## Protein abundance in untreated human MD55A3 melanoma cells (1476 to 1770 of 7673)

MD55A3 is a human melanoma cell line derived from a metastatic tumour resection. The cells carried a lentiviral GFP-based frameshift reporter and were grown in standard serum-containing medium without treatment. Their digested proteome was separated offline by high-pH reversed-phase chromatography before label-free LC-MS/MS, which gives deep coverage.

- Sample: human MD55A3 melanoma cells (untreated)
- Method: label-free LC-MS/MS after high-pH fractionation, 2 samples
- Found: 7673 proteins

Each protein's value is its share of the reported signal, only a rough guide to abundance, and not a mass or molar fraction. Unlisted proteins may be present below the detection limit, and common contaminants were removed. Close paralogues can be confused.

Symbol	Protein name	Amount (ppm)
COPB2	Coatomer subunit beta'	76
SWAP70	Switch-associated protein 70	76
GTF2F2	General transcription factor IIF subunit 2	76
CFL2	Cofilin-2	76
XRCC1	DNA repair protein XRCC1	76
LYPLA2	Acyl-protein thioesterase 2	76
GOLGA3	Golgin subfamily A member 3	76
SRP19	Signal recognition particle 19 kDa protein	76
CTSB	Cathepsin B	76
SCRIB	Protein scribble homolog	76
DDX10	Probable ATP-dependent RNA helicase DDX10	75
PPIL4	Peptidyl-prolyl cis-trans isomerase-like 4	75
RRP12	RRP12-like protein	75
APP	Amyloid-beta precursor protein	75
ITGA6	Integrin alpha-6	75
NUCB2	Nucleobindin-2	75
CAPN1	Calpain-1 catalytic subunit	75
H0YIV9	Glutamyl-tRNA(Gln) amidotransferase subunit C, mitochondrial	75
PMPCA	Mitochondrial-processing peptidase subunit alpha	75
SCAMP3	Secretory carrier-associated membrane protein 3	75
BLVRA	Biliverdin reductase A	75
HNRNPH2	Heterogeneous nuclear ribonucleoprotein H2	75
PSMB7	Proteasome subunit beta type-7	75
VTA1	Vacuolar protein sorting-associated protein VTA1 homolog	75
C12orf57	Protein C10	75
GNL2	Nucleolar GTP-binding protein 2	75
UBE2L3/UBE2L5	Ubiquitin-conjugating enzyme E2 L3	75
PICALM	Phosphatidylinositol-binding clathrin assembly protein	75
AKAP9	A-kinase anchor protein 9	75
CNOT1	CCR4-NOT transcription complex subunit 1	74
PYGL	Glycogen phosphorylase, liver form	74
GRSF1	G-rich sequence factor 1	74
RAE1	mRNA export factor RAE1	74
PLIN2	Perilipin-2	74
GLS	Glutaminase kidney isoform, mitochondrial	74
BCAS2	Pre-mRNA-splicing factor SPF27	74
PPP4C	Serine/threonine-protein phosphatase 4 catalytic subunit	74
TCF12	Transcription factor 12	74
ECM1	Extracellular matrix protein 1	74
PDXK	Pyridoxal kinase	74
ENAH	Protein enabled homolog	74
RECQL	ATP-dependent DNA helicase Q1	74
DDOST	Dolichyl-diphosphooligosaccharide--protein glycosyltransferase 48 kDa subunit	74
RBM17	Splicing factor 45	74
CZIB	CXXC motif containing zinc binding protein	73
VPS28	Vacuolar protein sorting-associated protein 28 homolog	73
NOP10	H/ACA ribonucleoprotein complex subunit 3	73
CMAS	N-acylneuraminate cytidylyltransferase	73
TP53RK	EKC/KEOPS complex subunit TP53RK	73
DLAT	Dihydrolipoyllysine-residue acetyltransferase component of pyruvate dehydrogenase complex, mitochondrial	73
RUFY1	RUN and FYVE domain-containing protein 1	73
MPG	DNA-3-methyladenine glycosylase	72
ENO3	Beta-enolase	72
TNC	Tenascin	72
SURF6	Surfeit locus protein 6	72
EIF2D	Eukaryotic translation initiation factor 2D	72
SUN1	SUN domain-containing protein 1	72
DNPH1	5-hydroxymethyl-dUMP N-hydrolase	72
AKAP8L	A-kinase anchor protein 8-like	72
TJP2	Tight junction protein 2	72
PLCB3	1-phosphatidylinositol 4,5-bisphosphate phosphodiesterase beta-3	72
NOL6	Nucleolar protein 6	72
HAT1	Histone acetyltransferase type B catalytic subunit	72
U2SURP	U2 snRNP-associated SURP motif-containing protein	72
THBS2	Thrombospondin-2	72
RIF1	Telomere-associated protein RIF1	72
PML	Protein PML	72
MRPS9	Small ribosomal subunit protein uS9m	71
DHX36	ATP-dependent DNA/RNA helicase DHX36	71
DHX37	Probable ATP-dependent RNA helicase DHX37	71
BUD23	18S rRNA (guanine-N(7))-methyltransferase	71
SLC25A11	Mitochondrial 2-oxoglutarate/malate carrier protein	71
MTA1	Metastasis-associated protein MTA1	71
SRFBP1	Serum response factor-binding protein 1	71
RPIA	Ribose-5-phosphate isomerase	71
PCYT1A	Choline-phosphate cytidylyltransferase A	71
NUBP2	Cytosolic Fe-S cluster assembly factor NUBP2	71
CNOT3	CCR4-NOT transcription complex subunit 3	70
ERC1	ELKS/Rab6-interacting/CAST family member 1	70
PSMD1	26S proteasome non-ATPase regulatory subunit 1	70
XPO1	Exportin-1	70
FRMD8	FERM domain-containing protein 8	70
KPNA6	Importin subunit alpha-7	70
ARL3	ADP-ribosylation factor-like protein 3	70
DDAH2	Putative hydrolase DDAH2	70
MRPL44	Large ribosomal subunit protein mL44	70
PGAM5	Serine/threonine-protein phosphatase PGAM5, mitochondrial	70
ELOA	Elongin-A	70
CTSC	Dipeptidyl peptidase 1	69
TRIM56	E3 ubiquitin-protein ligase TRIM56	69
ITPR3	Inositol 1,4,5-trisphosphate-gated calcium channel ITPR3	69
DRG1	Developmentally-regulated GTP-binding protein 1	69
WDR18	WD repeat-containing protein 18	69
S100B	Protein S100-B	69
SPCS2	Signal peptidase complex subunit 2	69
H2AX	Histone H2AX	69
RBBP6	E3 ubiquitin-protein ligase RBBP6	69
NDUFV1	NADH dehydrogenase [ubiquinone] flavoprotein 1, mitochondrial	69
CTBP1	C-terminal-binding protein 1	69
HSPA4L	Heat shock 70 kDa protein 4L	69
PPFIA1	Liprin-alpha-1	69
NCOA5	Nuclear receptor coactivator 5	69
TMX2	Thioredoxin-related transmembrane protein 2	69
ESF1	ESF1 homolog	69
CYRIB	CYFIP-related Rac1 interactor B	69
POLR1G	DNA-directed RNA polymerase I subunit RPA34	69
ANXA7	Annexin A7	69
KPNA1	Importin subunit alpha-5	69
IMPA1	Inositol monophosphatase 1	69
COX7C	Cytochrome c oxidase subunit 7C, mitochondrial	68
TUBG1/TUBG2	Tubulin gamma-1 chain	68
ARRB1	Beta-arrestin-1	68
GPS1	COP9 signalosome complex subunit 1	68
PLRG1	Pleiotropic regulator 1	68
IARS2	Isoleucine--tRNA ligase, mitochondrial	68
CHMP2A	Charged multivesicular body protein 2a	68
RAB10	Ras-related protein Rab-10	68
ATP6V1D	V-type proton ATPase subunit D	68
DENR	Density-regulated protein	68
AK3	GTP:AMP phosphotransferase AK3, mitochondrial	67
PUM3	Pumilio homolog 3	67
RABEP2	Rab GTPase-binding effector protein 2	67
MRPL47	Large ribosomal subunit protein uL29m	67
ACTC1/ACTA1/ACTG2/…	Actin, alpha cardiac muscle 1	67
CUL3	Cullin-3	67
PBK	Lymphokine-activated killer T-cell-originated protein kinase	67
SRP68	Signal recognition particle subunit SRP68	67
TOMM20	Mitochondrial import receptor subunit TOM20 homolog	67
MRPS23	Small ribosomal subunit protein mS23	67
EML4	Echinoderm microtubule-associated protein-like 4	67
ACACA	Acetyl-CoA carboxylase 1	67
BAG3	BAG family molecular chaperone regulator 3	67
EIF3G	Eukaryotic translation initiation factor 3 subunit G	67
TPP2	Tripeptidyl-peptidase 2	67
MPRIP	Myosin phosphatase Rho-interacting protein	67
NDUFA7	NADH dehydrogenase [ubiquinone] 1 alpha subcomplex subunit 7	67
MRPS7	Small ribosomal subunit protein uS7m	66
QTRT1	Queuine tRNA-ribosyltransferase catalytic subunit 1	66
MSI2	RNA-binding protein Musashi homolog 2	66
KIF22	Kinesin-like protein KIF22	66
RB1CC1	RB1-inducible coiled-coil protein 1	66
LUC7L	Putative RNA-binding protein Luc7-like 1	66
NUBP1	Cytosolic Fe-S cluster assembly factor NUBP1	66
FAM136A	Protein FAM136A	66
NEFH	Neurofilament heavy polypeptide	66
SLC3A2	Amino acid transporter heavy chain SLC3A2	66
LYRM7	Complex III assembly factor LYRM7	66
RGS2	Regulator of G-protein signaling 2	66
HLA-C	HLA class I histocompatibility antigen, C alpha chain	66
SMTN	Smoothelin	66
EMILIN1	EMILIN-1	66
DNAJC2	DnaJ homolog subfamily C member 2	66
RFC4	Replication factor C subunit 4	66
PELI1	E3 ubiquitin-protein ligase pellino homolog 1	66
SDF2L1	Stromal cell-derived factor 2-like protein 1	66
NOC3L	Nucleolar complex protein 3 homolog	65
CORO1A	Coronin-1A	65
METAP2	Methionine aminopeptidase 2	65
GLRX5	Glutaredoxin-related protein 5, mitochondrial	65
NUP155	Nuclear pore complex protein Nup155	65
DNAJA3	DnaJ homolog subfamily A member 3, mitochondrial	65
MECR	Enoyl-[acyl-carrier-protein] reductase, mitochondrial	65
NAA15	N-alpha-acetyltransferase 15, NatA auxiliary subunit	65
CSNK2A1/CSNK2A3	Casein kinase II subunit alpha	65
SRPRA	Signal recognition particle receptor subunit alpha	65
NME1	Nucleoside diphosphate kinase A	65
CLUH	Clustered mitochondria protein homolog	65
COX6A1	Cytochrome c oxidase subunit 6A1, mitochondrial	65
NFAT5	Nuclear factor of activated T-cells 5	65
NUTF2	Nuclear transport factor 2	65
AHSA1	Activator of 90 kDa heat shock protein ATPase homolog 1	64
MRPS6	Small ribosomal subunit protein bS6m	64
GCDH	Glutaryl-CoA dehydrogenase, mitochondrial	64
CLASP1	CLIP-associating protein 1	64
TIPRL	TIP41-like protein	64
DHX38	Pre-mRNA-splicing factor ATP-dependent RNA helicase PRP16	64
OSBP	Oxysterol-binding protein 1	64
ROMO1	Reactive oxygen species modulator 1	64
CORO7	Coronin-7	64
PDLIM5	PDZ and LIM domain protein 5	64
IRF2BP1	Interferon regulatory factor 2-binding protein 1	64
DHRS4	Dehydrogenase/reductase SDR family member 4	64
FHL3	Four and a half LIM domains protein 3	64
ASPSCR1	Tether containing UBX domain for GLUT4	64
MYO1B	Unconventional myosin-Ib	64
NDUFB9	NADH dehydrogenase [ubiquinone] 1 beta subcomplex subunit 9	64
RANBP9	Ran-binding protein 9	64
PAAT	ATPase PAAT	64
DNAJC11	DnaJ homolog subfamily C member 11	63
LETM1	Mitochondrial proton/calcium exchanger protein	63
ARFGAP3	ADP-ribosylation factor GTPase-activating protein 3	63
HMG20B	SWI/SNF-related matrix-associated actin-dependent regulator of chromatin subfamily E member 1-related	63
PDIA5	Protein disulfide-isomerase A5	63
ARFIP1	Arfaptin-1	63
FAF1	FAS-associated factor 1	63
TRIP10	Cdc42-interacting protein 4	63
IKBIP	Inhibitor of nuclear factor kappa-B kinase-interacting protein	63
FAM3C	Protein FAM3C	63
WNK1	Serine/threonine-protein kinase WNK1	63
CLINT1	Clathrin interactor 1	63
ATAD3B	ATPase family AAA domain-containing protein 3B	62
YLPM1	YLP motif-containing protein 1	62
QTRT2	Queuine tRNA-ribosyltransferase accessory subunit 2	62
DPF2	Zinc finger protein ubi-d4	62
HLA-DRB1	HLA class II histocompatibility antigen, DRB1 beta chain	62
PPIL1	Peptidyl-prolyl cis-trans isomerase-like 1	62
MRPL13	Large ribosomal subunit protein uL13m	62
UCHL5	Ubiquitin carboxyl-terminal hydrolase isozyme L5	62
COPS3	COP9 signalosome complex subunit 3	62
SKIC3	Superkiller complex protein 3	62
DCXR	L-xylulose reductase	62
RPL37	Large ribosomal subunit protein eL37	62
WDR5	WD repeat-containing protein 5	62
TRIOBP	TRIO and F-actin-binding protein	62
NUP35	Nucleoporin NUP35	62
CHERP	Calcium homeostasis endoplasmic reticulum protein	62
IRF2BPL	Probable E3 ubiquitin-protein ligase IRF2BPL	61
ADD1	Alpha-adducin	61
CSTF2	Cleavage stimulation factor subunit 2	61
SPEN	Msx2-interacting protein	61
CYB5R3	NADH-cytochrome b5 reductase 3	61
KHDRBS3	KH domain-containing, RNA-binding, signal transduction-associated protein 3	61
AGRN	Agrin	61
PRKCD	Protein kinase C delta type	61
DUS3L	tRNA-dihydrouridine(47) synthase [NAD(P)(+)]-like	61
OGT	UDP-N-acetylglucosamine--peptide N-acetylglucosaminyltransferase 110 kDa subunit	61
C1QBP	Complement component 1 Q subcomponent-binding protein, mitochondrial	61
SLC1A5	Neutral amino acid transporter B(0)	61
PNPO	Pyridoxine-5'-phosphate oxidase	61
HSDL2	Hydroxysteroid dehydrogenase-like protein 2	61
IGFBP5	Insulin-like growth factor-binding protein 5	61
WDR70	WD repeat-containing protein 70	61
CS	Citrate synthase, mitochondrial	61
EPDR1	Mammalian ependymin-related protein 1	61
PSMD3	26S proteasome non-ATPase regulatory subunit 3	60
LAMP1	Lysosome-associated membrane glycoprotein 1	60
ANXA6	Annexin A6	60
THOC7	THO complex subunit 7	60
ADI1	Acireductone dioxygenase	60
CPSF3	Cleavage and polyadenylation specificity factor subunit 3	60
ZW10	Centromere/kinetochore protein zw10 homolog	60
ATP1B3	Sodium/potassium-transporting ATPase subunit beta-3	60
RAPH1	Ras-associated and pleckstrin homology domains-containing protein 1	60
WDR43	WD repeat-containing protein 43	60
POLD1	DNA polymerase delta catalytic subunit	60
PPP1R9B	Neurabin-2	60
RPF2	Ribosome production factor 2 homolog	60
SEPHS1	Selenide, water dikinase 1	60
HMGN1	Non-histone chromosomal protein HMG-14	60
FAM114A1	Protein NOXP20	60
SCCPDH	Saccharopine dehydrogenase-like oxidoreductase	60
ARPC5L	Actin-related protein 2/3 complex subunit 5-like protein	59
DNAH10	Dynein axonemal heavy chain 10	59
NCAPH	Condensin complex subunit 2	59
ZCCHC8	Zinc finger CCHC domain-containing protein 8	59
PSMB3	Proteasome subunit beta type-3	59
CLIP2	CAP-Gly domain-containing linker protein 2	59
RHOG	Rho-related GTP-binding protein RhoG	59
KGD4	Alpha-ketoglutarate dehydrogenase component 4	59
CDK2	Cyclin-dependent kinase 2	59
PPP6R1	Serine/threonine-protein phosphatase 6 regulatory subunit 1	59
OSBPL9	Oxysterol-binding protein-related protein 9	59
NUFIP2	FMR1-interacting protein NUFIP2	59
TIGAR	Fructose-2,6-bisphosphatase TIGAR	59
MBD3	Methyl-CpG-binding domain protein 3	59
SASH1	SAM and SH3 domain-containing protein 1	59
ESYT2	Extended synaptotagmin-2	58
CPSF7	Cleavage and polyadenylation specificity factor subunit 7	58
NT5E	5'-nucleotidase	58
GPATCH4	G patch domain-containing protein 4	58
PGM2	Phosphopentomutase	58
LSM8	U6 snRNA-associated Sm-like protein LSm8	58
SEPTIN10	Septin-10	58
FKBP15	FK506-binding protein 15	58
H2AC21	Histone H2A type 2-B	58
PPP1R8	Nuclear inhibitor of protein phosphatase 1	58
SF3B4	Splicing factor 3B subunit 4	58
MRPS14	Small ribosomal subunit protein uS14m	58
HOOK3	Protein Hook homolog 3	58
MRPL16	Large ribosomal subunit protein uL16m	58
PYCR3	Pyrroline-5-carboxylate reductase 3	58
TOMM40	Mitochondrial import receptor subunit TOM40 homolog	58
EIF3L	Eukaryotic translation initiation factor 3 subunit L	58
GMFB	Glia maturation factor beta	58
ATP6V1F	V-type proton ATPase subunit F	58
PPP2CA	Serine/threonine-protein phosphatase 2A catalytic subunit alpha isoform	58
ADO	2-aminoethanethiol dioxygenase	57
FAAP100	Fanconi anemia core complex-associated protein 100	57
MRPS34	Small ribosomal subunit protein mS34	57
ZNF207	BUB3-interacting and GLEBS motif-containing protein ZNF207	57
EXOC8	Exocyst complex component 8	57
ZPR1	Zinc finger protein ZPR1	57
PPAN	Suppressor of SWI4 1 homolog	57
SNRPG/SNRPGP15	Small nuclear ribonucleoprotein G	57
CEMIP	Cell migration-inducing and hyaluronan-binding protein	57